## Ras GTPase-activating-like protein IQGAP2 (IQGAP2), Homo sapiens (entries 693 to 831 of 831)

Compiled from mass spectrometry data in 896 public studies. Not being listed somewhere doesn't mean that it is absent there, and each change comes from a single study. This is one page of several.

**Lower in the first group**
- day 4 of differentiation vs day 0 iPSCs — human Ff-I01 iPSCs differentiated into hepatocyte-like cells in 2D culture — 1.4× (n=2)
- day 7 of differentiation vs day 0 iPSCs — human Ff-I01 iPSCs differentiated into hepatocyte-like cells in 2D culture — 2.5× (n=3)
- day 9 of differentiation vs day 0 iPSCs — human Ff-I01 iPSCs differentiated into hepatocyte-like cells in 2D culture — 2.2× (n=3)
- ATP6V1E1 knockdown vs non-targeting control — lysosomes isolated by Lyso-IP from human K562 CRISPRi cells (total lysosomal extract) — 3.4× (n=3)
- day 34 vs day 22 of differentiation — kidney organoids differentiated from human induced pluripotent stem cells — 1.8× (n=3)
- aortic valve stenosis vs mitral valve regurgitation — left ventricular myocardial tissue of human adults — 1.8× (n=17)
- hepatocellular carcinoma tumor vs adjacent non-tumor tissue — liver tissue from patients with hepatocellular carcinoma — 2.2× (n=124)
- hepatocellular carcinoma tumor vs matched adjacent non-tumor tissue — liver tissue of hepatocellular carcinoma patients — 3.1× (n=8)
- lymphocyte-rich hepatocellular carcinoma vs adjacent normal tissue — formalin-fixed paraffin-embedded liver tissue from patients with hepatocellular carcinoma — 1.6× (n=13)
- hepatocellular carcinoma tumor vs adjacent non-tumorous liver — immune cell-depleted cell pellets (tumor, hepatocyte and stromal cells) from liver tissue of patients with hepatocellular carcinoma — 1.6× (n=29)
- severe alcohol-related hepatitis vs healthy liver — RIPA-soluble protein fraction of human liver tissue — 1.8× (n=11)
- severe alcohol-related hepatitis vs healthy liver — RIPA-insoluble protein fraction of human liver tissue — 2.8× (n=11)
- apalutamide-resistant vs parental — human LNCaP prostate cancer cells grown as 3D organoids in matrix — quantified only in Parental 3D (n=4)
- tamoxifen-resistant (TAMR) vs parental, both serum-starved and unstimulated — human MCF7 breast cancer cells — quantified only in parental 0 min (n=3)
- long-term estrogen-deprived (LTED) cells in their own estrogen-free medium vs parental cells in normal medium — human MCF7 breast cancer cells — quantified only in parental (n=3)
- tamoxifen-resistant (TAMR) cells with 4-hydroxytamoxifen vs parental cells in normal medium — human MCF7 breast cancer cells — quantified only in parental (n=3)
- palbociclib (7 days) vs DMSO, in serum-containing medium — human MDA-MB-231 breast cancer cells — 2.1× (n=2)
- palbociclib (7 days) vs DMSO, serum-free medium for the last 24 h — human MDA-MB-231 breast cancer cells — 1.8× (n=3)
- M1 polarization (LPS + IFN-gamma) vs M2 polarization (IL-4 + IL-13) — in vitro polarized macrophages derived from blood monocytes of healthy donors — 1.7× (n=3)
- acinar cell carcinoma vs normal — formalin-fixed paraffin-embedded pancreas tissue from people — 3.3× (n=9)
- pancreatoblastoma vs normal — formalin-fixed paraffin-embedded pancreas tissue from people — 5× (n=9)
- pancreatic ductal adenocarcinoma vs normal — formalin-fixed paraffin-embedded pancreas tissue from people — 4.2× (n=9)
- sotorasib (5 days) vs DMSO — human pancreatic ductal adenocarcinoma cells — 1.9× (n=3)
- signet ring carcinoma cells vs non-cancerous epithelial cells — laser-microdissected cells from formalin-fixed prostate tissue of a patient with signet ring cell carcinoma — 2.6× (n=3)
- castration-resistant LNCaP-AI vs hormone-naive LNCaP tumours — orthotopic tumours from human LNCaP prostate cancer cells grown in the prostate of male nude mice — 3.9× (n=3)
- castration-resistant VCaP-CR vs hormone-naive VCaP tumours — orthotopic tumours from human VCaP prostate cancer cells grown in the prostate of male nude mice — 3× (n=3)
- ZNF217 knockout vs wild type — human RC-K8 lymphoma cell clones — 3.3× (n=4)
- 48 h after enzymatic dissociation vs undissociated monolayer — human induced pluripotent stem cell-derived retinal pigment epithelium monolayers — 1.6× (n=3)
- differentiated vs undifferentiated, wild type — human SH-SY5Y neuroblastoma cells — 1.9× (n=3)
- differentiation for 10 days vs undifferentiated, wild type — human SH-SY5Y neuroblastoma cells — 1.8× (n=3)
- MPP8 knockout vs non-targeting control — human SK-N-BE2 neuroblastoma cells expressing Cas9 — 1.5× (n=3)
- synovial sarcoma vs undifferentiated pleomorphic sarcoma — formalin-fixed paraffin-embedded soft tissue sarcoma tumours from patients — 2.3× (n=8)
- SW620 vs SW480 cells — human SW620 colorectal adenocarcinoma cells vs human SW480 colorectal adenocarcinoma cells — 3.5× (n=3)
- chronic vs acute stimulation at day 6 — in vitro stimulated primary human T cells — 2.2× (n=3)
- chronic vs acute stimulation at day 8 — in vitro stimulated primary human T cells — 3.8× (n=3)

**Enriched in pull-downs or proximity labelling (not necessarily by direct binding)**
- FLAG-RSK3 pull-down vs empty FLAG vector pull-down — anti-FLAG pull-downs from human 293GP cells — quantified only in FLAG-RSK3 (n=3)
- NCAP-GFP-His pull-down vs GFP-His alone, both untreated — anti-His pull-downs from human A549 lung carcinoma cells transfected with GFP-His-tagged constructs — quantified only in NCAP, untreated (n=3)
- nanoparticle set A enrichment vs no nanoparticles — human cerebrospinal fluid peptides in the flow-through of mixed-mode anion exchange glycopeptide enrichment — quantified only in Nanoparticle A (n=2)
- nanoparticle set B enrichment vs no nanoparticles — human cerebrospinal fluid peptides in the flow-through of mixed-mode anion exchange glycopeptide enrichment — quantified only in Nanoparticle B (n=2)
- FLAG-SMG5 1-853 pull-down vs FLAG control — anti-FLAG pull-downs from doxycycline-induced human Flp-In T-REx 293 stable cell lines — quantified only in SMG5 1-853 bait (n=4)
- LYN-miniTurbo pull-down vs GFP-miniTurbo, both DMSO — streptavidin pull-downs of miniTurbo proximity labelling in human Flp-In T-REx 293 cells — 3.8× (n=3)
- Flag-CDR1 pull-down vs parental cell pull-down — anti-FLAG pull-downs from human HEK293T cells expressing Flag-CDR1 vs anti-FLAG pull-downs from parental human HEK293T cells — 2.4× (n=3)
- EGFP-SEPT6 with RID-CA pull-down vs empty vector control — anti-EGFP pull-downs from human HEK293T cells — quantified only in SEPT6 + RID-CA (n=3)
- FLAG-SpCas9 EAAE mutant pull-down vs FLAG empty vector — anti-FLAG pull-downs from human HEK293T cells — quantified only in Cas9 EAAE (n=2)
- MCP-MLLx3-HSF1 pull-down vs unfused MCP pull-down — anti-FLAG pull-downs from human HEK293T cells expressing dCas9 and a CXCR4-targeting gRNA — quantified only in MLLx3-HSF1 (n=4)
- MCP-HSF1-BEL1 pull-down vs unfused MCP pull-down — anti-FLAG pull-downs from human HEK293T cells expressing dCas9 and a CXCR4-targeting gRNA — quantified only in HSF1-BEL1 (n=4)
- MCP-BEL1-VP16x2 pull-down vs unfused MCP pull-down — anti-FLAG pull-downs from human HEK293T cells expressing dCas9 and a CXCR4-targeting gRNA — quantified only in BEL1-VP16x2 (n=4)
- MCP-VP16x2-BEL1 pull-down vs unfused MCP pull-down — anti-FLAG pull-downs from human HEK293T cells expressing dCas9 and a CXCR4-targeting gRNA — quantified only in VP16x2-BEL1 (n=4); this study has 2 more such comparisons
- His-VHHp62 pull-down vs beads without VHHp62 — anti-His magnetic bead pull-downs from lysates of human Huh7 cells — 2.4× (n=3)
- EV RNA-tagged pull-down vs control, 1 h co-incubation — RNA-binding protein pull-downs from human Jurkat T cells co-incubated with EVs from RBE cells — 4.3× (n=3)
- EV RNA-tagged pull-down vs control, 3 h co-incubation — RNA-binding protein pull-downs from human Jurkat T cells co-incubated with EVs from RBE cells — 8.7× (n=3)
- ARNTL pull-down vs IgG, cells treated with enzalutamide for 48 h — RIME pull-downs from human LNCaP prostate cancer cells — 2.1× (n=4)
- HA-FLAG-CCNF pull-down vs HA-FLAG-TBC1D7 pull-down — anti-HA pull-downs from human SH-SY5Y cells stably expressing HA-FLAG-tagged proteins — quantified only in CCNF bait (n=3)
- GFP-FAM134B pull-down vs GFP alone — anti-GFP pull-downs from human U2OS cells — 2.2× (n=3)

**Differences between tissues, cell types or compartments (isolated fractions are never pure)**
- late vs early endosomes, infected without amphotericin B — Homo sapiens A549 cells — 5.6× lower (n=3)
- primary adipocytes vs stromal vascular fraction — Homo sapiens — 1.5× lower (n=7)
- blood outgrowth endothelial cells vs umbilical vein endothelial cells, both untreated — Homo sapiens — 3.3× higher (n=3)
- density fraction 8 vs fraction 1 — extracellular vesicles isolated by density gradient from postmortem brain tissue of individuals with Alzheimer's disease — 3.7× higher (n=5)
- milk fat globule membrane fraction vs intact milk fat globules — washed milk fat globules from human breast milk — 3.6× higher (n=12)
- immune-enriched vs tumor-enriched cellular neighborhood — archival FFPE triple-negative breast cancer tissue, laser-microdissected cellular neighborhoods — 10× higher (n=4)
- nucleus vs cytosol, resting cells — Homo sapiens CD4+ T cells — 3.7× lower (n=3)
- membrane/organelle fraction vs cytosol, resting cells — Homo sapiens CD4+ T cells — 2.2× lower (n=3)
- CD8+ T cells vs B cells — Homo sapiens — quantified only in CD8 T cells (n=4)
- isolated cerebral vessels vs bulk cortical tissue — cortical brain tissue of healthy adult humans — 3× higher (n=4)
- nucleus vs cytoplasm in mock-infected cells — Homo sapiens cultured cells — 5.1× lower (n=4)
- FOXJ1-positive vs FOXJ1-negative epithelium — laser-microdissected epithelial cells from human fallopian tube lesions and high-grade serous carcinoma — 1.6× higher (n=25)
- fibroblasts vs iPSCs — Homo sapiens — 2.8× lower (n=3)
- foreskin fibroblasts vs H9 embryonic stem cells — Homo sapiens — 1.9× lower (n=3)
- foreskin fibroblasts vs HS980 embryonic stem cells — Homo sapiens — 1.4× lower (n=3)
- microsomes vs cell lysate — human HEK293T cells expressing cleavable epitope-tagged REEP5 — 1.6× lower (n=3)
- hepatic stellate cells vs hepatocytes — Homo sapiens — 740× lower (n=3)
- HepG2 cells vs PH5CH hepatocytes — Homo sapiens — 110× higher (n=3)
- HT-29 cells vs iPSCs — Homo sapiens — 1.3× lower (n=3)
- Huh-7 Lunet hepatoma cells vs HEK293 cells — Homo sapiens — 4.6× higher (n=4)
- hiPS cells vs HEK293 cells, both carrying inducible KRAB-dCas9 — Homo sapiens — 8.3× higher (n=3)
- 30,000 g pellet vs 10,000 g pellet — extracellular vesicles from conditioned medium of human Jurkat cells — 1.5× higher (n=3)
- KURAMOCHI vs OVSAHO cells — Homo sapiens — 2.1× lower (n=6)
- KURAMOCHI vs NIHOVCAR3 cells — Homo sapiens — 1.7× higher (n=6)
- KURAMOCHI vs CAOV3 cells — Homo sapiens — 2.2× lower (n=6)
- CD44-negative GLAST-negative oligodendrocyte-like cells vs CD44-positive GLAST-positive astrocyte-like cells — sorted cells of the IDH1-mutant astrocytoma-derived line LGG275 after growth factor withdrawal — 2× lower (n=3)
- liver sinusoidal endothelial cells vs hepatocytes — Homo sapiens — 850× lower (n=3)
- low-density vs normal-density neutrophils, both from G-CSF-treated donors — Homo sapiens — 2× lower (n=6)
- monocytes vs CD8+ T cells — Homo sapiens — 2.3× higher (n=4)
- nucleus vs whole cell input — human neural stem cells — 2.7× lower (n=4)
- nucleus vs cytosol — human neural stem cells — 3.4× lower (n=4)
- hSYN1::dTomato+ neurons vs SOX2::EGFP+ progenitors at day 40 — Homo sapiens — 2× lower (n=3)
- hSYN1::dTomato+ neurons vs SOX2::EGFP+ progenitors at day 60 — Homo sapiens — 2.8× lower (n=3)
- hSYN1::dTomato+ neurons vs SOX2::EGFP+ progenitors at day 90 — Homo sapiens — 2.5× lower (n=3)
- hSYN1::dTomato+ neurons vs SOX2::EGFP+ progenitors at day 120 — Homo sapiens — 1.7× lower (n=3)
- islets vs exocrine tissue, non-pregnant — Homo sapiens — 6.2× lower (n=6)
- stroma vs tumor epithelium — Homo sapiens — 7.2× lower (n=15)
- regulatory T cells vs conventional CD4+ T cells — Homo sapiens — 1.7× higher (n=3)
- RKO cells vs iPSCs — Homo sapiens — 6.1× lower (n=3)
- subacromial bursa vs supraspinatus tendon — Homo sapiens — 1.7× higher (n=7)
- small extracellular vesicles vs cell lysate — human SW480 colorectal cancer cells — quantified only in SW480 sEV (n=3)
- large extracellular vesicles vs cell lysate — human SW480 colorectal cancer cells — quantified only in SW480 lEV (n=3)
- small membrane-bound remnants vs cell lysate — human SW480 colorectal cancer cells — quantified only in SW480 sMB-R (n=3)
- whole adipose tissue vs stromal vascular fraction — Homo sapiens — 2.2× lower (n=7)

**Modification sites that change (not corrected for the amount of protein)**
- S1356 phosphorylation (Q13576): CRP-XL (10 µg/ml, 5 min) vs resting — washed blood platelets from healthy adult volunteers — 2.2× higher (n=5)
- S1356 phosphorylation (Q13576): LB-100 (4 µM, 12 h) vs untreated — human SW-480 colorectal adenocarcinoma cells — 1.7× higher (n=4)
- S1461 phosphorylation (Q13576): 30 min anti-IgM stimulation vs unstimulated, both with DMSO solvent — human BL-2 Burkitt lymphoma cells — 1.3× higher (n=2)
- S16 phosphorylation (Q13576): 30 min anti-IgM stimulation vs unstimulated, both with DMSO solvent — human BL-2 Burkitt lymphoma cells — 2.2× higher (n=2)
- S16 phosphorylation (Q13576): CRP-XL (10 µg/ml, 5 min) vs resting — washed blood platelets from healthy adult volunteers — 4.8× higher (n=5)
- S16 phosphorylation (Q13576): 10% serum (10 min) vs untreated — human BT-474 cells — 4.3× higher (n=4)
- S16 phosphorylation (Q13576): 10% serum (10 min) vs untreated — human DLD-1 cells — 7.2× higher (n=4)
- S16 phosphorylation (Q13576): 10% serum (10 min) vs untreated — human HepG2 cells — 2.4× higher (n=4)
- S16 phosphorylation (Q13576): activation for 15 min vs unstimulated — human Jurkat T cells — 3.5× higher (n=3)
- S16 phosphorylation (Q13576): activation for 18 h vs unstimulated — human Jurkat T cells — 2× higher (n=3)
- S16 phosphorylation (Q13576): 10% serum (10 min) vs untreated — human MIA PaCa-2 cells — 3× higher (n=4)
- S16 phosphorylation (Q13576): 10% serum (10 min) vs untreated — human ML-1 cells — 2.7× higher (n=4)
- S16 phosphorylation (Q13576): z-VAD-FMK added to carfilzomib vs carfilzomib alone — human MM.1S multiple myeloma cells — 2× higher (n=3)
- S16 phosphorylation (Q13576): ZNF217 knockout vs wild type — human RC-K8 lymphoma cell clones — 7× lower (n=4)
- S16 phosphorylation (Q13576): SCF (30 min) vs untreated — human skin-derived mast cells cultured from skin — 1.5× higher (n=3)
- S16 phosphorylation (Q13576): SCF (8 min) vs untreated — human skin-derived mast cells cultured from skin — 6.4× higher (n=3)
- S16 phosphorylation (Q13576): SCF (30 min) vs untreated — human skin-derived mast cells cultured from foreskin tissue — 1.5× higher (n=3)
- S16 phosphorylation (Q13576): LB-100 (4 µM, 12 h) vs untreated — human SW-480 colorectal adenocarcinoma cells — 2.4× higher (n=4)
- S24 phosphorylation (Q13576): 30 min anti-IgM stimulation vs unstimulated, both with DMSO solvent — human BL-2 Burkitt lymphoma cells — 1.8× higher (n=2)
- S396 phosphorylation (Q13576): SCF (8 min) vs untreated — human skin-derived mast cells cultured from skin — 1.6× higher (n=3)
- S396 phosphorylation (Q13576): SCF (30 min) vs untreated — human skin-derived mast cells cultured from skin — 1.6× higher (n=3)
- S396 phosphorylation (Q13576): SCF (8 min) vs untreated — human skin-derived mast cells cultured from foreskin tissue — 1.6× higher (n=3)
- S396 phosphorylation (Q13576): SCF (30 min) vs untreated — human skin-derived mast cells cultured from foreskin tissue — 1.6× higher (n=3)
- S509 phosphorylation (Q13576): SCF (8 min) vs untreated — human skin-derived mast cells cultured from skin — 1.8× lower (n=3)
- S509 phosphorylation (Q13576): SCF (8 min) vs untreated — human skin-derived mast cells cultured from foreskin tissue — 1.8× lower (n=3)
- S685 phosphorylation (Q13576): 4 days vs 0 min of differentiation — human pluripotent stem cells differentiating into cerebral organoids — 2.3× higher (n=4)
- S685 phosphorylation (Q13576): 8 days vs 0 min of differentiation — human pluripotent stem cells differentiating into cerebral organoids — 2.1× higher (n=4)
- S759 phosphorylation (Q13576): CRP-XL (10 µg/ml, 5 min) vs resting — washed blood platelets from healthy adult volunteers — 2× higher (n=5)
- T1269 phosphorylation (Q13576): SCF (30 min) vs untreated — human skin-derived mast cells cultured from skin — 1.8× lower (n=3)
- T1269 phosphorylation (Q13576): SCF (30 min) vs untreated — human skin-derived mast cells cultured from foreskin tissue — 1.8× lower (n=3)
- T716 phosphorylation (Q13576): SCF (8 min) vs untreated — human skin-derived mast cells cultured from skin — quantified only in SCF 8 min (n=3)
- Y14 phosphorylation (Q13576): CRP-XL (10 µg/ml, 5 min) vs resting — washed blood platelets from healthy adult volunteers — 6× higher (n=5)
- Y580 phosphorylation (Q13576): imatinib vs untreated in K562 — human K562 chronic myeloid leukemia cells and their imatinib-resistant derivative ImR — 5.2× lower (n=4)
- Y580 tyrosine phosphorylation (Q13576): CSK inhibitor (15 min) vs DMSO — human TMD8 B-cell lymphoma cells — 1.6× higher (n=3)
- Y580 tyrosine phosphorylation (Q13576): CSK inhibitor (120 min) vs DMSO — human TMD8 B-cell lymphoma cells — 3.4× higher (n=3)
- Y630 phosphotyrosine (Q13576): BTK L528W vs wild-type BTK, both DMSO-treated — human TMD8 lymphoma cells expressing BTK — 1.8× lower (n=2)
- Y630 phosphotyrosine (Q13576): pirtobrutinib vs DMSO in wild-type BTK cells — human TMD8 lymphoma cells expressing BTK — 1.4× higher (n=2)
- Y630 phosphotyrosine (Q13576): pirtobrutinib vs DMSO in BTK L528W cells — human TMD8 lymphoma cells expressing BTK — 1.4× lower (n=3)
- Y630 tyrosine phosphorylation (Q13576): CSK inhibitor (120 min) vs DMSO — human TMD8 B-cell lymphoma cells — 2.3× higher (n=3)
- Y770 tyrosine phosphorylation (Q13576): CSK inhibitor (15 min) vs DMSO — human TMD8 B-cell lymphoma cells — 3× higher (n=3)
- Y93 tyrosine phosphorylation (Q13576): CSK inhibitor (15 min) vs DMSO — human TMD8 B-cell lymphoma cells — 1.6× lower (n=3)